**Arabidopsis thaliana THUMP domain-containing protein (At5g12410)**

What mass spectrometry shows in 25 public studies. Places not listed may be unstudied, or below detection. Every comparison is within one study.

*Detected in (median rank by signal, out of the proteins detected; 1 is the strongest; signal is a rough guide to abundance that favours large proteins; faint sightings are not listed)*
cell suspension culture; #410 of 4800 (1 study)
mature pollen; #850 of 3700 (1 study)
embryo; #630 of 1900 (1 study)
whole plant; #1800 of 7700 (2 studies, 1100 to 2500)
cultured cells; #1600 of 3500 (3 studies, 620 to 3000)
root; #2800 of 7100 (4 studies, 1900 to 3700)
seedling; #2600 of 5200 (6 studies, 1900 to 3000)
leaf epidermis; #2300 of 3700 (1 study)
seed; #3500 of 7800 (1 study)
leaf; #2800 of 4300 (1 study)
shoot; #3500 of 6100 (2 studies, 3300 to 3700)

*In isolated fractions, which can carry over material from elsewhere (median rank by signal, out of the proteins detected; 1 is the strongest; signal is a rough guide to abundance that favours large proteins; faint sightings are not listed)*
cell suspension culture, soluble fraction; #410 of 6000 (1 study)

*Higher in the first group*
imbibed (48 h) vs after-ripened seeds, monosomal fraction [seeds of Arabidopsis thaliana accession Col-0]: 4.8x (n=3)

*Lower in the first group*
carbon starvation vs control with carbon [Arabidopsis thaliana Col-0 plants]: 2x (n=4)
carbon starvation vs control with carbon, in atg5 knockout [Arabidopsis thaliana plants]: 4.5x (n=4)
nitrogen starvation vs control with nitrogen, in atg5 knockout [Arabidopsis thaliana plants]: 1.8x (n=4)
carbon starvation vs control with carbon, in atg7 knockout [Arabidopsis thaliana plants]: 4.2x (n=4); this study has 3 more such comparisons

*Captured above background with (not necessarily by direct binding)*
nuclear TurboID-YFP-NLS vs wild type, both with 50 µM biotin for 3 h [streptavidin pull-downs from 5-day-old Arabidopsis thaliana seedlings]: 6.9x (n=3)
GBPL3-TurboID-3HA pull-down vs wild-type control pull-down [streptavidin pull-downs from biotin-treated 7-day-old Arabidopsis thaliana seedlings]: quantified only in GBPL3 bait (n=2)
ACINUSΔRSB-TurboID vs TurboID-YFP control [streptavidin pull-downs from 10-day-old Arabidopsis thaliana seedlings]: 2.1x (n=3)
PININ-TurboID vs TurboID-YFP control [streptavidin pull-downs from 10-day-old Arabidopsis thaliana seedlings]: quantified only in PININ-TurboID (n=3)